# Plasma fatty acids in Pirc rats fed free EPA versus control diet

Male F344 Pirc rats, which carry an Apc mutation and model familial adenomatous polyposis, were fed a diet with 2% eicosapentaenoic acid (EPA) as the free fatty acid or a control AIN-93G diet for 20 weeks. EPA is an omega-3 fatty acid that competes with the omega-6 arachidonic acid for incorporation into lipids and for eicosanoid-forming enzymes. Plasma fatty acids were measured by targeted LC-MS/MS.

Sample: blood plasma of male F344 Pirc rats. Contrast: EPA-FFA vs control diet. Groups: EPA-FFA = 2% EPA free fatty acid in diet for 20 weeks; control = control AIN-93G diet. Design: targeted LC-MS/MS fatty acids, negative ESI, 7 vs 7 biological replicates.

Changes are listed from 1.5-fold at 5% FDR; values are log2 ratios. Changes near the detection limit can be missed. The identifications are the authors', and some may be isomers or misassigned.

Of 30 compounds compared, 2 were higher and 8 lower in “EPA-FFA” than in “control”.

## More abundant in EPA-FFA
- EPA | +3.4
- Docosapentaenoic acid | +1.5

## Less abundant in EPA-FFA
- FA 22:4 | -4.4
- Dihomo-gamma-linolenic acid | -1.9
- FA 22:3 | -1.9
- Arachidonic acid | -1.8
- alpha-Linolenic acid | -1.8
- FA 20:2 | -1.1
- Eicosenoic acid | -1.1
- Docosahexaenoic acid | -0.6

EPA rose strongly, as did n-3 docosapentaenoic acid, which is made from EPA by elongation. The omega-6 series fell: arachidonic acid, its precursor dihomo-gamma-linolenic acid and its elongation product 22:4 (adrenic acid) were all lower. Docosahexaenoic acid also dropped slightly, as has been reported before with high EPA intake.